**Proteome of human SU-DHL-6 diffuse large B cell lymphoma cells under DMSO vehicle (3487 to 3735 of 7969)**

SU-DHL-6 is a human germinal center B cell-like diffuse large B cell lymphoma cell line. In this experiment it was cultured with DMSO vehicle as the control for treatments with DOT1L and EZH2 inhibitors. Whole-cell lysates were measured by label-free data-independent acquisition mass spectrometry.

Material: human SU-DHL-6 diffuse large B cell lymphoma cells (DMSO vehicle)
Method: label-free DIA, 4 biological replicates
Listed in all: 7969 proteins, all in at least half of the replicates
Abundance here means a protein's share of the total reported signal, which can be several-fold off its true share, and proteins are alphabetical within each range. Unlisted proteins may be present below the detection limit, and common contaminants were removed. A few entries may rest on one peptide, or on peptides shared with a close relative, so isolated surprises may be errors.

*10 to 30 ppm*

| symbol | accession | protein name |
| --- | --- | --- |
| AATF | Q9NY61 | Protein AATF |
| ACAD8 | Q9UKU7 | Isobutyryl-CoA dehydrogenase, mitochondrial |
| ACADSB | P45954 | Short/branched chain specific acyl-CoA dehydrogenase, mitochondrial |
| ACOT1 | Q86TX2 | Acyl-coenzyme A thioesterase 1 |
| ACSS2 | Q9NR19 | Acetyl-coenzyme A synthetase, cytoplasmic |
| AFG2B | Q9BVQ7 | ATPase family gene 2 protein homolog B |
| AGAP1 | Q9UPQ3 | Arf-GAP with GTPase, ANK repeat and PH domain-containing protein 1 |
| AGL | P35573 | Glycogen debranching enzyme |
| AGPS | O00116 | Alkyldihydroxyacetonephosphate synthase, peroxisomal |
| ANAPC1 | Q9H1A4 | Anaphase-promoting complex subunit 1 |
| ANKRD44 | Q8N8A2 | Serine/threonine-protein phosphatase 6 regulatory ankyrin repeat subunit B |
| ANKZF1 | Q9H8Y5 | tRNA endonuclease ANKZF1 |
| APOBEC3D | Q96AK3 | DNA dC->dU-editing enzyme APOBEC-3D |
| APOOL | Q6UXV4 | MICOS complex subunit MIC27 |
| ARID2 | Q68CP9 | AT-rich interactive domain-containing protein 2 |
| ARIH2 | O95376 | E3 ubiquitin-protein ligase ARIH2 |
| ARMC10 | Q8N2F6 | Armadillo repeat-containing protein 10 |
| ARMCX3 | Q9UH62 | Armadillo repeat-containing X-linked protein 3 |
| ASCC2 | Q9H1I8 | Activating signal cointegrator 1 complex subunit 2 |
| ATP5ME | P56385 | ATP synthase F(0) complex subunit e, mitochondrial |
| ATP8A1 | Q9Y2Q0 | Phospholipid-transporting ATPase IA |
| B3GAT3 | O94766 | Galactosylgalactosylxylosylprotein 3-beta-glucuronosyltransferase 3 |
| BCL11A | Q9H165 | BCL11 transcription factor A |
| BCL2L13 | Q9BXK5 | Bcl-2-like protein 13 |
| C17orf75 | Q9HAS0 | Protein Njmu-R1 |
| C2CD5 | Q86YS7 | C2 domain-containing protein 5 |
| C7orf25 | Q9BPX7 | UPF0415 protein C7orf25 |
| CAMLG | P49069 | Guided entry of tail-anchored proteins factor CAMLG |
| CBR1 | P16152 | Carbonyl reductase [NADPH] 1 |
| CCDC18 | Q5T9S5 | Coiled-coil domain-containing protein 18 |
| CCDC88A | Q3V6T2 | Girdin |
| CDKAL1 | Q5VV42 | Threonylcarbamoyladenosine tRNA methylthiotransferase |
| CEP131 | Q9UPN4 | Centrosomal protein of 131 kDa |
| CEP76 | Q8TAP6 | Centrosomal protein of 76 kDa |
| CEPT1 | Q9Y6K0 | Choline/ethanolaminephosphotransferase 1 |
| CFDP1 | Q9UEE9 | Craniofacial development protein 1 |
| CHAF1A | Q13111 | Chromatin assembly factor 1 subunit A |
| CHD1 | O14646 | Chromodomain-helicase-DNA-binding protein 1 |
| CKS1B | P61024 | Cyclin-dependent kinases regulatory subunit 1 |
| CLPTM1 | O96005 | Putative lipid scramblase CLPTM1 |
| COASY | Q13057 | Bifunctional coenzyme A synthase |
| COMMD1 | Q8N668 | COMM domain-containing protein 1 |
| CREB1 | P16220 | Cyclic AMP-responsive element-binding protein 1 |
| CRYZL1 | O95825 | Quinone oxidoreductase-like protein 1 |
| CSNK1D/CSNK1E | P48730 | Casein kinase I isoform delta |
| CUEDC2 | Q9H467 | CUE domain-containing protein 2 |
| CXorf38 | Q8TB03 | Uncharacterized protein CXorf38 |
| CXXC1 | Q9P0U4 | CXXC-type zinc finger protein 1 |
| DCTN4 | Q9UJW0 | Dynactin subunit 4 |
| DGKZ | Q13574 | Diacylglycerol kinase zeta |
| DHODH | Q02127 | Dihydroorotate dehydrogenase (quinone), mitochondrial |
| DHX29 | Q7Z478 | ATP-dependent RNA helicase DHX29 |
| DIS3L2 | Q8IYB7 | DIS3-like exonuclease 2 |
| DNAJC3 | Q13217 | DnaJ homolog subfamily C member 3 |
| DNM3 | Q9UQ16 | Dynamin-3 |
| DPAGT1 | Q9H3H5 | UDP-N-acetylglucosamine--dolichyl-phosphate N-acetylglucosaminephosphotransferase |
| DTL | Q9NZJ0 | Denticleless protein homolog |
| DYM | Q7RTS9 | Dymeclin |
| DYRK1A/DYRK1B/DYRK2 | Q13627 | Dual specificity tyrosine-phosphorylation-regulated kinase 1A |
| EGLN1 | Q9GZT9 | Egl nine homolog 1 |
| EHMT1 | Q9H9B1 | Histone-lysine N-methyltransferase EHMT1 |
| EHMT2 | Q96KQ7 | Histone-lysine N-methyltransferase EHMT2 |
| EIF2D | P41214 | Eukaryotic translation initiation factor 2D |
| EIPR1 | Q53HC9 | EARP and GARP complex-interacting protein 1 |
| ERCC1 | P07992 | DNA excision repair protein ERCC-1 |
| EXOC1 | Q9NV70 | Exocyst complex component 1 |
| EXOC3 | O60645 | Exocyst complex component 3 |
| EXOC4 | Q96A65 | Exocyst complex component 4 |
| FADS2 | O95864 | Acyl-CoA 6-desaturase |
| FBXO22 | Q8NEZ5 | F-box only protein 22 |
| FHOD1 | Q9Y613 | FH1/FH2 domain-containing protein 1 |
| FNTB | P49356 | Protein farnesyltransferase subunit beta |
| FSAF1 | Q8NDD1 | 40S small subunit processome assembly factor 1 |
| FUNDC1 | Q8IVP5 | FUN14 domain-containing protein 1 |
| GATB | O75879 | Glutamyl-tRNA(Gln) amidotransferase subunit B, mitochondrial |
| GMNN | O75496 | Geminin |
| GNG5 | P63218 | Guanine nucleotide-binding protein G(I)/G(S)/G(O) subunit gamma-5 |
| GNL3L | Q9NVN8 | Guanine nucleotide-binding protein-like 3-like protein |
| GOLPH3L | Q9H4A5 | Golgi phosphoprotein 3-like |
| GSK3A | P49840 | Glycogen synthase kinase-3 alpha |
| GSTZ1 | O43708 | Maleylacetoacetate isomerase |
| HAUS4 | Q9H6D7 | HAUS augmin-like complex subunit 4 |
| HELZ | P42694 | Probable helicase with zinc finger domain |
| HERC5 | Q9UII4 | E3 ISG15--protein ligase HERC5 |
| HIBADH | P31937 | 3-hydroxyisobutyrate dehydrogenase, mitochondrial |
| HIF1AN | Q9NWT6 | Hypoxia-inducible factor 1-alpha inhibitor |
| HINT3 | Q9NQE9 | Adenosine 5'-monophosphoramidase HINT3 |
| HK1 | P19367 | Hexokinase-1 |
| HLA-H | P01893 | Putative HLA class I histocompatibility antigen, alpha chain H |
| HMG20A | Q9NP66 | High mobility group protein 20A |
| HSD17B7 | P56937 | 3-keto-steroid reductase/17-beta-hydroxysteroid dehydrogenase 7 |
| IFIT1 | P09914 | Antiviral innate immune response effector IFIT1 |
| IGF2BP2 | Q9Y6M1 | Insulin-like growth factor 2 mRNA-binding protein 2 |
| IKBKB | O14920 | Inhibitor of nuclear factor kappa-B kinase subunit beta |
| INTS11 | Q5TA45 | Integrator complex subunit 11 |
| INTS4 | Q96HW7 | Integrator complex subunit 4 |
| ITCH | Q96J02 | E3 ubiquitin-protein ligase Itchy homolog |
| JTB | O76095 | Protein JTB |
| KCNQ5 | Q9NR82 | Potassium voltage-gated channel subfamily KQT member 5 |
| KIFBP | Q96EK5 | KIF-binding protein |
| KPNA6 | O60684 | Importin subunit alpha-7 |
| KYAT1 | Q16773 | Kynurenine--oxoglutarate transaminase 1 |
| LARS2 | Q15031 | Leucine--tRNA ligase, mitochondrial |
| LCK/SRC/YES1 | P06239 | Tyrosine-protein kinase Lck |
| LPXN | O60711 | Leupaxin |
| LSM1 | O15116 | U6 snRNA-associated Sm-like protein LSm1 |
| LYRM4 | Q9HD34 | LYR motif-containing protein 4 |
| MADD | Q8WXG6 | MAP kinase-activating death domain protein |
| MALSU1 | Q96EH3 | Mitochondrial assembly of ribosomal large subunit protein 1 |
| MAP1A | P78559 | Microtubule-associated protein 1A |
| MAP4K1 | Q92918 | Mitogen-activated protein kinase kinase kinase kinase 1 |
| MARCHF5 | Q9NX47 | E3 ubiquitin-protein ligase MARCHF5 |
| MBD1 | Q9UIS9 | Methyl-CpG-binding domain protein 1 |
| MEAF6 | Q9HAF1 | Chromatin modification-related protein MEAF6 |
| MECR | Q9BV79 | Enoyl-[acyl-carrier-protein] reductase, mitochondrial |
| MED27 | Q6P2C8 | Mediator of RNA polymerase II transcription subunit 27 |
| METTL3 | Q86U44 | N(6)-adenosine-methyltransferase catalytic subunit METTL3 |
| METTL9 | Q9H1A3 | Protein-L-histidine N-pros-methyltransferase |
| MFHAS1 | Q9Y4C4 | Malignant fibrous histiocytoma-amplified sequence 1 |
| MIA3 | Q5JRA6 | Transport and Golgi organization protein 1 homolog |
| MICAL1 | Q8TDZ2 | [F-actin]-monooxygenase MICAL1 |
| MICAL3 | Q7RTP6 | [F-actin]-monooxygenase MICAL3 |
| MIEF1 | Q9NQG6 | Mitochondrial dynamics protein MIEF1 |
| MLF2 | Q15773 | Myeloid leukemia factor 2 |
| MLH1 | P40692 | DNA mismatch repair protein Mlh1 |
| MLLT11 | Q13015 | Protein AF1q |
| MOB3A | Q96BX8 | MOB kinase activator 3A |
| MRPL53 | Q96EL3 | Large ribosomal subunit protein mL53 |
| MRPL57 | Q9BQC6 | Large ribosomal subunit protein mL63 |
| MTHFR | P42898 | Methylenetetrahydrofolate reductase (NADPH) |
| MTMR1 | Q13613 | Phosphatidylinositol-3-phosphate phosphatase MTMR1 |
| NDUFB9 | Q9Y6M9 | NADH dehydrogenase [ubiquinone] 1 beta subcomplex subunit 9 |
| NEDD4L | Q96PU5 | E3 ubiquitin-protein ligase NEDD4-like |
| NFU1 | Q9UMS0 | NFU1 iron-sulfur cluster scaffold homolog, mitochondrial |
| NGLY1 | Q96IV0 | Peptide-N(4)-(N-acetyl-beta-glucosaminyl)asparagine amidase |
| NLE1 | Q9NVX2 | Notchless protein homolog 1 |
| NOL9 | Q5SY16 | Polynucleotide 5'-hydroxyl-kinase NOL9 |
| NSMCE3 | Q96MG7 | Non-structural maintenance of chromosomes element 3 homolog |
| NUDT2 | P50583 | Bis(5'-nucleosyl)-tetraphosphatase [asymmetrical] |
| NVL | O15381 | Nuclear valosin-containing protein-like |
| ORC5 | O43913 | Origin recognition complex subunit 5 |
| OS9 | Q13438 | Protein OS-9 |
| P2RX7 | Q99572 | P2X purinoceptor 7 |
| PAIP1 | Q9H074 | Polyadenylate-binding protein-interacting protein 1 |
| PANK4 | Q9NVE7 | 4'-phosphopantetheine phosphatase |
| PAXIP1 | Q6ZW49 | PAX-interacting protein 1 |
| PCYT1A | P49585 | Choline-phosphate cytidylyltransferase A |
| PCYT2 | Q99447 | Ethanolamine-phosphate cytidylyltransferase |
| PDS5B | Q9NTI5 | Sister chromatid cohesion protein PDS5 homolog B |
| PEX3 | P56589 | Peroxisomal biogenesis factor 3 |
| PHF3 | Q92576 | PHD finger protein 3 |
| PHF8 | Q9UPP1 | Histone lysine demethylase PHF8 |
| PHKB | Q93100 | Phosphorylase b kinase regulatory subunit beta |
| PHYH | O14832 | Phytanoyl-CoA dioxygenase, peroxisomal |
| PIK3R4 | Q99570 | Phosphoinositide 3-kinase regulatory subunit 4 |
| PIP4K2B | P78356 | Phosphatidylinositol 5-phosphate 4-kinase type-2 beta |
| PLEKHF1 | Q96S99 | Pleckstrin homology domain-containing family F member 1 |
| PLGRKT | Q9HBL7 | Plasminogen receptor (KT) |
| PMF1 | Q6P1K2 | Polyamine-modulated factor 1 |
| POGK | Q9P215 | Pogo transposable element with KRAB domain |
| POLB | P06746 | DNA polymerase beta |
| POLR3C | Q9BUI4 | DNA-directed RNA polymerase III subunit RPC3 |
| PROSER2 | Q86WR7 | Proline and serine-rich protein 2 |
| PRPF38B | Q5VTL8 | Pre-mRNA-splicing factor 38B |
| PTPRS | Q13332 | Receptor-type tyrosine-protein phosphatase S |
| PUM1 | Q14671 | Pumilio homolog 1 |
| PXMP2 | Q9NR77 | Peroxisomal membrane protein 2 |
| PXN | P49023 | Paxillin |
| QTRT1 | Q9BXR0 | Queuine tRNA-ribosyltransferase catalytic subunit 1 |
| RABGEF1 | Q9UJ41 | Rab5 GDP/GTP exchange factor |
| RABIF | P47224 | Guanine nucleotide exchange factor MSS4 |
| RABL3 | Q5HYI8 | Rab-like protein 3 |
| RAPGEF1 | Q13905 | Rap guanine nucleotide exchange factor 1 |
| RASA2 | Q15283 | Ras GTPase-activating protein 2 |
| RASA3/RASA2 | Q14644 | Ras GTPase-activating protein 3 |
| RASSF7 | Q02833 | Ras association domain-containing protein 7 |
| RBBP8 | Q99708 | DNA endonuclease RBBP8 |
| RBFOX2/RBFOX1 | O43251 | RNA binding protein fox-1 homolog 2 |
| RBM33 | Q96EV2 | RNA-binding protein 33 |
| RBM38/RBM24 | Q9H0Z9 | RNA-binding protein 38 |
| RBM5 | P52756 | RNA-binding protein 5 |
| RBMX2 | Q9Y388 | RNA-binding motif protein, X-linked 2 |
| RFX1 | P22670 | MHC class II regulatory factor RFX1 |
| RGS10 | O43665 | Regulator of G-protein signaling 10 |
| RIPK1 | Q13546 | Receptor-interacting serine/threonine-protein kinase 1 |
| RMC1 | Q96DM3 | Regulator of MON1-CCZ1 complex |
| RMI2 | Q96E14 | RecQ-mediated genome instability protein 2 |
| RNF169 | Q8NCN4 | E3 ubiquitin-protein ligase RNF169 |
| RNGTT | O60942 | mRNA-capping enzyme |
| RPE/RPEL1 | Q96AT9 | Ribulose-phosphate 3-epimerase |
| RWDD1 | Q9H446 | RWD domain-containing protein 1 |
| SARS2 | Q9NP81 | Serine--tRNA ligase, mitochondrial |
| SCYL1 | Q96KG9 | N-terminal kinase-like protein |
| SDC1 | P18827 | Syndecan-1 |
| SEM1 | P60896 | 26S proteasome complex subunit SEM1 |
| SEMA4B | Q9NPR2 | Semaphorin-4B |
| SENP3 | Q9H4L4 | Sentrin-specific protease 3 |
| SEPTIN1 | Q8WYJ6 | Septin-1 |
| SETD2 | Q9BYW2 | Histone-lysine N-methyltransferase SETD2 |
| SHCBP1 | Q8NEM2 | SHC SH2 domain-binding protein 1 |
| SLC37A4 | O43826 | Glucose-6-phosphate exchanger SLC37A4 |
| SLC39A8 | Q9C0K1 | Metal cation symporter ZIP8 |
| SLC4A2 | P04920 | Anion exchange protein 2 |
| SMAD4 | Q13485 | Mothers against decapentaplegic homolog 4 |
| SMARCD1 | Q96GM5 | SWI/SNF-related matrix-associated actin-dependent regulator of chromatin subfamily D member 1 |
| SNX15 | Q9NRS6 | Sorting nexin-15 |
| SNX17 | Q15036 | Sorting nexin-17 |
| SPICE1 | Q8N0Z3 | Spindle and centriole-associated protein 1 |
| SPRYD7 | Q5W111 | SPRY domain-containing protein 7 |
| SRFBP1 | Q8NEF9 | Serum response factor-binding protein 1 |
| STK17B | O94768 | Serine/threonine-protein kinase 17B |
| SUDS3 | Q9H7L9 | Sin3 histone deacetylase corepressor complex component SDS3 |
| TAF6 | P49848 | Transcription initiation factor TFIID subunit 6 |
| TAF7 | Q15545 | Transcription initiation factor TFIID subunit 7 |
| TAPT1 | Q6NXT6 | Transmembrane anterior posterior transformation protein 1 homolog |
| TBC1D4 | O60343 | TBC1 domain family member 4 |
| TBCC | Q15814 | Tubulin-specific chaperone C |
| TDP1 | Q9NUW8 | Tyrosyl-DNA phosphodiesterase 1 |
| THNSL1 | Q8IYQ7 | Threonine synthase-like 1 |
| TIMMDC1 | Q9NPL8 | Complex I assembly factor TIMMDC1, mitochondrial |
| TIPIN | Q9BVW5 | TIMELESS-interacting protein |
| TM9SF3 | Q9HD45 | Transmembrane 9 superfamily member 3 |
| TMEM11 | P17152 | Transmembrane protein 11, mitochondrial |
| TMEM161A | Q9NX61 | Transmembrane protein 161A |
| TNFAIP3 | P21580 | Tumor necrosis factor alpha-induced protein 3 |
| TNFRSF10B | O14763 | Tumor necrosis factor receptor superfamily member 10B |
| TOMM22 | Q9NS69 | Mitochondrial import receptor subunit TOM22 homolog |
| TONSL | Q96HA7 | Tonsoku-like protein |
| TOPBP1 | Q92547 | DNA topoisomerase 2-binding protein 1 |
| TPRG1L | Q5T0D9 | Tumor protein p63-regulated gene 1-like protein |
| TRIM33 | Q9UPN9 | E3 ubiquitin-protein ligase TRIM33 |
| TRNAU1AP | Q9NX07 | tRNA selenocysteine 1-associated protein 1 |
| TSC22D4 | Q9Y3Q8 | TSC22 domain family protein 4 |
| TSPAN14 | Q8NG11 | Tetraspanin-14 |
| TTI2 | Q6NXR4 | TELO2-interacting protein 2 |
| TTK | P33981 | Dual specificity protein kinase TTK |
| UBXN7 | O94888 | UBX domain-containing protein 7 |
| UPF3B | Q9BZI7 | Regulator of nonsense transcripts 3B |
| VPS16 | Q9H269 | Vacuolar protein sorting-associated protein 16 homolog |
| VPS37A | Q8NEZ2 | Vacuolar protein sorting-associated protein 37A |
| VRK3 | Q8IV63 | Serine/threonine-protein kinase VRK3 |
| WDR24 | Q96S15 | GATOR2 complex protein WDR24 |
| WDR74 | Q6RFH5 | WD repeat-containing protein 74 |
| WDR75 | Q8IWA0 | WD repeat-containing protein 75 |
| YRDC | Q86U90 | Threonylcarbamoyl-AMP synthase |
| ZC3HC1 | Q86WB0 | Zinc finger C3HC-type protein 1 |
| ZDHHC13 | Q8IUH4 | Palmitoyltransferase ZDHHC13 |
| ZNF185 | O15231 | Zinc finger protein 185 |
| ZNF428 | Q96B54 | Zinc finger protein 428 |